## Proteome of wild-type mouse cerebral cortex at 14 months (rows 1–296 of 1186)

Cerebral cortex was dissected from 14-month-old wild-type C57BL/6 mice that served as littermate controls for a knock-in model of spinocerebellar ataxia type 3. This disease is caused by a polyglutamine expansion in ataxin-3, a deubiquitinating enzyme. Proteins were analysed by label-free LC-MS/MS.

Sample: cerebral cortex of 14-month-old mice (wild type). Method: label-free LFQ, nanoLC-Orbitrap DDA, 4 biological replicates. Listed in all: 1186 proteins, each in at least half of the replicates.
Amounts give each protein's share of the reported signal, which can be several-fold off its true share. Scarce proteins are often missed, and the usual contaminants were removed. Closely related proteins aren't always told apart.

  Actin, cytoplasmic 2 (Actg1) | 4.3%
  Tubulin alpha-1B chain (Tuba1b) | 4.3%
  Tubulin beta-4B chain (Tubb4b) | 3.4%
  Sodium/potassium-transporting ATPase subunit alpha-3 (Atp1a3) | 2.3%
  Dihydropyrimidinase-related protein 2 (Dpysl2) | 1.8%
  Mbp | 1.8%
  Glyceraldehyde-3-phosphate dehydrogenase (Gapdh) | 1.7%
  Creatine kinase B-type (Ckb) | 1.6%
  ATP synthase F(1) complex catalytic subunit beta, mitochondrial (Atp5f1b) | 1.6%
  Clathrin heavy chain 1 (Cltc) | 1.3%
  Spectrin alpha chain, non-erythrocytic 1 (Sptan1) | 1.3%
  Myelin proteolipid protein (Plp1) | 1.2%
  14-3-3 protein epsilon (Ywhae) | 1%
  Syntaxin-binding protein 1 (Stxbp1) | 1%
  ATP synthase F(1) complex subunit alpha, mitochondrial (Atp5f1a) | 1%
  Fructose-bisphosphate aldolase A (Aldoa) | 0.99%
  Synapsin-1 (Syn1) | 0.96%
  Malate dehydrogenase, mitochondrial (Mdh2) | 0.94%
  14-3-3 protein zeta/delta (Ywhaz) | 0.85%
  Heat shock cognate 71 kDa protein (Hspa8) | 0.84%
  Pyruvate kinase PKM (Pkm) | 0.82%
  ADP/ATP translocase 1 (Slc25a4) | 0.78%
  Alpha-enolase (Eno1) | 0.78%
  Sodium/potassium-transporting ATPase subunit beta-1 (Atp1b1) | 0.77%
  Spectrin beta chain, non-erythrocytic 1 (Sptbn1) | 0.7%
  Aconitate hydratase, mitochondrial (Aco2) | 0.69%
  Calmodulin (Calm1) | 0.68%
  2',3'-cyclic-nucleotide 3'-phosphodiesterase (Cnp) | 0.68%
  Tubulin beta-2A chain (Tubb2a) | 0.65%
  Calcium/calmodulin-dependent protein kinase type II subunit alpha (Camk2a) | 0.65%
  Gamma-enolase (Eno2) | 0.65%
  Dynamin-1 (Dnm1) | 0.63%
  Tubulin beta-5 chain (Tubb5) | 0.59%
  Aspartate aminotransferase, mitochondrial (Got2) | 0.58%
  Guanine nucleotide-binding protein G(o) subunit alpha (Gnao1) | 0.54%
  Malate dehydrogenase, cytoplasmic (Mdh1) | 0.52%
  Glutamine synthetase (Glul) | 0.52%
  L-lactate dehydrogenase B chain (Ldhb) | 0.48%
  Phosphoglycerate kinase 1 (Pgk1) | 0.47%
  Microtubule-associated protein 2 (Map2) | 0.47%
  Vesicle-fusing ATPase (Nsf) | 0.46%
  Aspartate aminotransferase, cytoplasmic (Got1) | 0.45%
  Histone H4 (H4c1) | 0.44%
  Peptidyl-prolyl cis-trans isomerase A (Ppia) | 0.44%
  Non-selective voltage-gated ion channel VDAC1 (Vdac1) | 0.42%
  V-type proton ATPase catalytic subunit A (Atp6v1a) | 0.41%
  Hexokinase-1 (Hk1) | 0.41%
  Phosphatidylethanolamine-binding protein 1 (Pebp1) | 0.4%
  Histone H2B type 1-P (Hist1h2bp/H2bc12/H2bc4/…) | 0.4%
  Dihydropyrimidinase-related protein 1 (Crmp1) | 0.39%
  Sodium/potassium-transporting ATPase subunit alpha-1 (Atp1a1) | 0.39%
  Elongation factor 1-alpha 1 (Eef1a1) | 0.38%
  Guanine nucleotide-binding protein G(I)/G(S)/G(T) subunit beta-1 (Gnb1) | 0.37%
  Microtubule-associated protein 1A (Map1a) | 0.37%
  Tubulin beta-3 chain (Tubb3) | 0.36%
  Actin, alpha cardiac muscle 1 (Actc1/Acta1) | 0.35%
  Ubiquitin carboxyl-terminal hydrolase isozyme L1 (Uchl1) | 0.34%
  Cofilin-1 (Cfl1) | 0.34%
  Heat shock protein HSP 90-beta (Hsp90ab1) | 0.34%
  Triosephosphate isomerase (Tpi1) | 0.33%
  Synaptotagmin-1 (Syt1) | 0.32%
  Rab GDP dissociation inhibitor alpha (Gdi1) | 0.32%
  Phosphoglycerate mutase 1 (Pgam1) | 0.31%
  Excitatory amino acid transporter 2 (Slc1a2) | 0.3%
  Creatine kinase U-type, mitochondrial (Ckmt1) | 0.3%
  Thy-1 membrane glycoprotein (Thy1) | 0.3%
  Tubulin alpha-4A chain (Tuba4a) | 0.3%
  Synapsin-2 (Syn2) | 0.29%
  V-type proton ATPase subunit B, brain isoform (Atp6v1b2) | 0.28%
  Tubulin beta-4A chain (Tubb4a) | 0.28%
  Histone H2A.V (H2az2/H2az1) | 0.27%
  Microtubule-associated protein 6 (Map6) | 0.27%
  Protein phosphatase 3 catalytic subunit alpha (Ppp3ca) | 0.27%
  Brain acid soluble protein 1 (Basp1) | 0.27%
  Fructose-bisphosphate aldolase C (Aldoc) | 0.27%
  Synaptosomal-associated protein 25 (Snap25) | 0.26%
  AP-2 complex subunit beta (Ap2b1) | 0.26%
  Microtubule-associated protein tau (Mapt) | 0.25%
  Tubulin alpha-1A chain (Tuba1a/Tuba3a) | 0.25%
  Citrate synthase, mitochondrial (Cs) | 0.24%
  Sodium/potassium-transporting ATPase subunit alpha-2 (Atp1a2) | 0.24%
  AP-2 complex subunit alpha-1 (Ap2a1) | 0.24%
  Neuronal membrane glycoprotein M6-a (Gpm6a) | 0.24%
  Syntaxin-1B (Stx1b) | 0.23%
  Superoxide dismutase [Cu-Zn] (Sod1) | 0.23%
  Glucose-6-phosphate isomerase (Gpi) | 0.22%
  Alpha-internexin (Ina) | 0.21%
  Contactin-1 (Cntn1) | 0.21%
  Tenascin-R (Tnr) | 0.21%
  Ras-related protein Rab-3A (Rab3a) | 0.21%
  Cytoplasmic dynein 1 heavy chain 1 (Dync1h1) | 0.21%
  Cytochrome c, somatic (Cycs) | 0.21%
  Cytochrome b-c1 complex subunit 1, mitochondrial (Uqcrc1) | 0.2%
  Heat shock protein HSP 90-alpha (Hsp90aa1) | 0.2%
  Solute carrier family 25 member 3 (Slc25a3) | 0.2%
  Plasma membrane calcium-transporting ATPase 2 (Atp2b2) | 0.2%
  Cytochrome c oxidase subunit 4 isoform 1, mitochondrial (Cox4i1) | 0.2%
  Neurofilament medium polypeptide (Nefm) | 0.19%
  Glutamate dehydrogenase 1, mitochondrial (Glud1) | 0.19%
  Cytochrome b-c1 complex subunit 2, mitochondrial (Uqcrc2) | 0.19%
  Glutathione S-transferase Mu 1 (Gstm1) | 0.18%
  ADP-ribosylation factor 3 (Arf3/Arf2) | 0.18%
  Non-selective voltage-gated ion channel VDAC2 (Vdac2) | 0.18%
  Endophilin-A1 (Sh3gl2) | 0.18%
  Neurofilament light polypeptide (Nefl) | 0.18%
  60 kDa heat shock protein, mitochondrial (Hspd1) | 0.18%
  Spectrin beta chain (Sptbn2) | 0.17%
  Alpha-actinin-1 (Actn1) | 0.17%
  Nucleoside diphosphate kinase B (Nme2) | 0.17%
  Isocitrate dehydrogenase [NAD] subunit alpha, mitochondrial (Idh3a) | 0.17%
  Peroxiredoxin-5, mitochondrial (Prdx5) | 0.17%
  NADH-ubiquinone oxidoreductase 75 kDa subunit, mitochondrial (Ndufs1) | 0.17%
  Synaptophysin (Syp) | 0.17%
  Ubiquitin-like modifier-activating enzyme 1 (Uba1) | 0.16%
  Ubiquitin-ribosomal protein eS31 fusion protein (Rps27a/Ubb/Ubc) | 0.16%
  Exportin-2 (Cse1l) | 0.16%, detected in 3 of 4
  14-3-3 protein beta/alpha (Ywhab) | 0.16%
  14-3-3 protein gamma (Ywhag) | 0.16%
  Pyruvate dehydrogenase E1 component subunit beta, mitochondrial (Pdhb) | 0.16%
  Prosaposin (Psap) | 0.16%
  Histone H3.3 (H3-3a/H3-5) | 0.16%
  Peroxiredoxin-6 (Prdx6) | 0.16%
  Microtubule-associated protein 1B (Map1b) | 0.16%
  Electrogenic aspartate/glutamate antiporter SLC25A12, mitochondrial (Slc25a12) | 0.16%
  L-lactate dehydrogenase A chain (Ldha) | 0.15%
  Septin-5 (Septin5) | 0.15%
  14-3-3 protein eta (Ywhah) | 0.15%
  Ankyrin 2, brain (Ank2) | 0.15%
  Heterogeneous nuclear ribonucleoproteins A2/B1 (Hnrnpa2b1) | 0.15%
  Dihydrolipoyllysine-residue acetyltransferase component of pyruvate dehydrogenase complex, mitochondrial (Dlat) | 0.15%
  Neural cell adhesion molecule 1 (Ncam1) | 0.15%
  Pyruvate dehydrogenase E1 component subunit alpha, somatic form, mitochondrial (Pdha1) | 0.15%
  Visinin-like protein 1 (Vsnl1) | 0.14%
  Protein bassoon (Bsn) | 0.14%
  ADP/ATP translocase 2 (Slc25a5) | 0.14%
  Clathrin coat assembly protein AP180 (Snap91) | 0.14%
  Band 4.1-like protein 3 (Epb41l3) | 0.14%
  Cytochrome c oxidase subunit 2 (Mtco2) | 0.14%
  ATP synthase peripheral stalk subunit OSCP, mitochondrial (Atp5po) | 0.14%
  V-type proton ATPase 116 kDa subunit a 1 (Atp6v0a1) | 0.14%
  Synaptojanin-1 (Synj1) | 0.14%
  Protein kinase C and casein kinase substrate in neurons protein 1 (Pacsin1) | 0.14%
  Transketolase (Tkt) | 0.14%
  ATP synthase F(1) complex subunit gamma, mitochondrial (Atp5f1c) | 0.13%
  Histone H2A type 2-C (H2ac20/Hist2h2aa1) | 0.13%
  Carbonic anhydrase 2 (Ca2) | 0.13%
  Transitional endoplasmic reticulum ATPase (Vcp) | 0.13%
  Peroxiredoxin-2 (Prdx2) | 0.13%
  Glycogen phosphorylase, brain form (Pygb) | 0.13%
  ATP synthase peripheral stalk subunit d, mitochondrial (Atp5pd) | 0.13%
  Guanine nucleotide-binding protein G(I)/G(S)/G(T) subunit beta-2 (Gnb2) | 0.13%
  Excitatory amino acid transporter 1 (Slc1a3) | 0.13%
  S-adenosylhomocysteine hydrolase-like protein 1 (Ahcyl1) | 0.13%
  AP-2 complex subunit mu (Ap2m1) | 0.12%
  Septin-7 (Septin7) | 0.12%
  Alpha-synuclein (Snca) | 0.12%
  Peroxiredoxin-1 (Prdx1) | 0.12%
  Complexin-2 (Cplx2) | 0.12%
  V-type proton ATPase subunit d 1 (Atp6v0d1) | 0.12%
  Calcium/calmodulin-dependent protein kinase type II subunit beta (Camk2b) | 0.12%
  Cytochrome c oxidase subunit 5A, mitochondrial (Cox5a) | 0.11%
  ATP-dependent 6-phosphofructokinase, muscle type (Pfkm) | 0.11%
  Succinate dehydrogenase [ubiquinone] flavoprotein subunit, mitochondrial (Sdha) | 0.11%
  AP-2 complex subunit alpha-2 (Ap2a2) | 0.11%
  Isocitrate dehydrogenase (Idh3b) | 0.11%
  4-aminobutyrate aminotransferase, mitochondrial (Abat) | 0.11%
  Serine/threonine-protein phosphatase 2A 65 kDa regulatory subunit A alpha isoform (Ppp2r1a) | 0.11%
  Septin-11 (Septin11) | 0.11%
  Vesicle-associated membrane protein 2 (Vamp2) | 0.11%
  14-3-3 protein theta (Ywhaq) | 0.11%
  Syntaxin-1A (Stx1a) | 0.11%
  Macrophage migration inhibitory factor (Mif) | 0.11%
  2-oxoglutarate dehydrogenase complex component E1 (Ogdh) | 0.11%
  Dihydrolipoyl dehydrogenase, mitochondrial (Dld) | 0.11%
  Amphiphysin (Amph) | 0.1%
  Heterogeneous nuclear ribonucleoprotein K (Hnrnpk) | 0.1%
  Glycerol-3-phosphate dehydrogenase [NAD(+)], cytoplasmic (Gpd1) | 0.1%
  Ras-related C3 botulinum toxin substrate 1 (Rac1/Rac3) | 0.099%
  Solute carrier family 12 member 5 (Slc12a5) | 0.099%
  Guanine deaminase (Gda) | 0.099%
  Elongation factor 1-alpha 2 (Eef1a2) | 0.098%
  Rho GDP-dissociation inhibitor 1 (Arhgdia) | 0.097%
  Neuroplastin (Nptn) | 0.097%
  Plasma membrane calcium-transporting ATPase 1 (Atp2b1) | 0.096%
  Histone H1.2 (H1-2) | 0.096%
  Heat shock 70 kDa protein 4 (Hspa4) | 0.095%
  Beta-soluble NSF attachment protein (Napb) | 0.093%
  Myc box-dependent-interacting protein 1 (Bin1) | 0.09%
  Calcium-dependent secretion activator 1 (Cadps) | 0.09%
  Heterogeneous nuclear ribonucleoprotein A3 (Hnrnpa3) | 0.09%
  10 kDa heat shock protein, mitochondrial (Hspe1) | 0.088%
  Fascin (Fscn1) | 0.088%
  Tyrosine-protein phosphatase non-receptor type substrate 1 (Sirpa) | 0.087%
  Plectin (Plec) | 0.087%
  Acetyl-CoA acetyltransferase, mitochondrial (Acat1) | 0.086%
  Cytochrome c1, heme protein, mitochondrial (Cyc1) | 0.086%
  1-phosphatidylinositol 4,5-bisphosphate phosphodiesterase beta-1 (Plcb1) | 0.086%
  Stress-induced-phosphoprotein 1 (Stip1) | 0.086%
  Sarcoplasmic/endoplasmic reticulum calcium ATPase 2 (Atp2a2) | 0.086%
  V-type proton ATPase subunit E 1 (Atp6v1e1) | 0.085%
  Protein NDRG2 (Ndrg2) | 0.084%
  Tubulin polymerization-promoting protein (Tppp) | 0.084%
  Adenylyl cyclase-associated protein 1 (Cap1) | 0.083%
  Glutathione S-transferase P 1 (Gstp1/Gstp2) | 0.083%
  Elongation factor 2 (Eef2) | 0.082%
  Glutaminase kidney isoform, mitochondrial (Gls) | 0.081%
  Myelin-oligodendrocyte glycoprotein (Mog) | 0.081%
  Alpha-adducin (Add1) | 0.08%
  Sodium/potassium-transporting ATPase subunit beta-2 (Atp1b2) | 0.08%
  Neurofascin (Nfasc) | 0.079%
  Claudin-11 (Cldn11) | 0.079%
  NADH dehydrogenase [ubiquinone] flavoprotein 1, mitochondrial (Ndufv1) | 0.079%
  Dynein light chain 2, cytoplasmic (Dynll2) | 0.079%
  Succinyl-CoA:3-ketoacid coenzyme A transferase 1, mitochondrial (Oxct1) | 0.078%
  Coronin-1A (Coro1a) | 0.077%
  Reticulon-1 (Rtn1) | 0.076%
  Ras/Rap GTPase-activating protein SynGAP (Syngap1) | 0.076%
  Fumarate hydratase, mitochondrial (Fh) | 0.076%
  ATP-dependent 6-phosphofructokinase, platelet type (Pfkp) | 0.075%
  Heat shock 70 kDa protein 12A (Hspa12a) | 0.075%
  Cytochrome c oxidase subunit 5B, mitochondrial (Cox5b) | 0.075%
  Sideroflexin-3 (Sfxn3) | 0.074%
  Cytochrome c oxidase subunit 6B1 (Cox6b1) | 0.073%
  Ras-related protein Rab-6A (Rab6a) | 0.073%
  Transgelin-3 (Tagln3) | 0.073%
  Succinate--CoA ligase [ADP-forming] subunit beta, mitochondrial (Sucla2) | 0.072%
  MICOS complex subunit Mic60 (Immt) | 0.072%
  NAD-dependent protein deacetylase sirtuin-2 (Sirt2) | 0.072%
  Reticulon-4 (Rtn4) | 0.072%
  Disks large homolog 4 (Dlg4) | 0.072%
  Brevican core protein (Bcan) | 0.071%
  Cytosolic acyl coenzyme A thioester hydrolase (Acot7) | 0.071%
  Drebrin (Dbn1) | 0.07%
  Pleckstrin and Sec7 domain containing 3 (Psd3) | 0.07%
  Fatty acid-binding protein, heart (Fabp3) | 0.07%
  AP2-associated protein kinase 1 (Aak1) | 0.07%
  Septin-6 (Septin6) | 0.069%
  Tropomyosin 3, gamma (Tpm3) | 0.069%
  Guanine nucleotide-binding protein G(i) subunit alpha-2 (Gnai2) | 0.069%
  Protein disulfide-isomerase A3 (Pdia3) | 0.068%
  Rab GDP dissociation inhibitor beta (Gdi2) | 0.067%
  Calreticulin (Calr) | 0.067%
  WD repeat-containing protein 1 (Wdr1) | 0.066%
  ATP synthase peripheral stalk subunit F6, mitochondrial (Atp5pf) | 0.066%
  Elongation factor Tu, mitochondrial (Tufm) | 0.065%
  Rap1 GTPase-GDP dissociation stimulator 1 (Rap1gds1) | 0.065%
  Non-selective voltage-gated ion channel VDAC3 (Vdac3) | 0.065%
  Cytochrome b-c1 complex subunit Rieske, mitochondrial (Uqcrfs1) | 0.064%
  Peptidyl-prolyl cis-trans isomerase FKBP1A (Fkbp1a) | 0.064%
  Calcineurin subunit B type 1 (Ppp3r1) | 0.064%
  Succinate-semialdehyde dehydrogenase, mitochondrial (Aldh5a1) | 0.064%
  Stress-70 protein, mitochondrial (Hspa9) | 0.064%
  Glycerol-3-phosphate dehydrogenase, mitochondrial (Gpd2) | 0.064%
  Isocitrate dehydrogenase [NAD] subunit gamma 1, mitochondrial (Idh3g) | 0.064%
  Actin-related protein 3 (Actr3) | 0.064%
  EF-hand domain-containing protein D2 (Efhd2) | 0.063%
  Reticulon-3 (Rtn3) | 0.063%
  Neurochondrin (Ncdn) | 0.061%
  Dynamin-1-like protein (Dnm1l) | 0.06%
  CaM kinase-like vesicle-associated protein (Camkv) | 0.06%
  Superoxide dismutase [Mn], mitochondrial (Sod2) | 0.06%
  Guanine nucleotide-binding protein G(I)/G(S)/G(O) subunit gamma-2 (Gng2) | 0.06%
  Succinate--CoA ligase [ADP/GDP-forming] subunit alpha, mitochondrial (Suclg1) | 0.06%
  Acyl-CoA-binding protein (Dbi) | 0.06%
  Ubiquitin thioesterase OTUB1 (Otub1) | 0.06%
  Neuron-specific calcium-binding protein hippocalcin (Hpca) | 0.059%
  CDGSH iron-sulfur domain-containing protein 1 (Cisd1) | 0.057%
  Mitogen-activated protein kinase 1 (Mapk1) | 0.057%
  ATP synthase peripheral stalk subunit b, mitochondrial (Atp5pb) | 0.056%
  Synaptopodin (Synpo) | 0.056%
  Neuronal-specific septin-3 (Septin3) | 0.056%
  Endoplasmic reticulum chaperone BiP (Hspa5) | 0.056%
  Beta-synuclein (Sncb) | 0.055%
  Cullin-associated NEDD8-dissociated protein 1 (Cand1) | 0.055%
  Ras-related protein Rab-7a (Rab7a) | 0.055%
  Dihydrolipoyllysine-residue succinyltransferase component of 2-oxoglutarate dehydrogenase complex, mitochondrial (Dlst) | 0.055%
  Microtubule-associated protein RP/EB family member 3 (Mapre3) | 0.055%
  Cytochrome c oxidase subunit NDUFA4 (Ndufa4) | 0.054%
  Unconventional myosin-Va (Myo5a) | 0.053%
  Dihydropteridine reductase (Qdpr) | 0.053%
  small monomeric GTPase (Rab1a) | 0.053%
  V-type proton ATPase subunit H (Atp6v1h) | 0.053%
  Puromycin-sensitive aminopeptidase (Npepps) | 0.053%
  NADH dehydrogenase [ubiquinone] 1 alpha subcomplex subunit 10, mitochondrial (Ndufa10) | 0.053%
  Cytochrome c oxidase subunit 6C (Cox6c) | 0.053%
  Neurotrimin (Ntm) | 0.052%
  Glutathione S-transferase Mu 5 (Gstm5) | 0.052%
  Histone H1.4 (H1-4) | 0.052%
  V-type proton ATPase subunit C 1 (Atp6v1c1) | 0.052%
  Dynamin-2 (Dnm2) | 0.052%
  Myosin-10 (Myh10) | 0.052%
  Heterogeneous nuclear ribonucleoprotein U (Hnrnpu) | 0.051%
  2-oxoglutarate dehydrogenase-like, mitochondrial (Ogdhl) | 0.051%
  Cytoplasmic FMR1-interacting protein 2 (Cyfip2) | 0.051%
  Aldo-keto reductase family 1 member A1 (Akr1a1) | 0.051%
  Tubulin beta-6 chain (Tubb6) | 0.05%, detected in 3 of 4

Cytoskeletal proteins, the neuronal Na+/K+-ATPase alpha-3 subunit and synaptic proteins such as syntaxin-binding protein 1, synapsin-1 and CaMKII alpha dominate, as expected for a neuron-rich forebrain region. Myelin proteins and glutamine synthetase represent oligodendrocytes and astrocytes.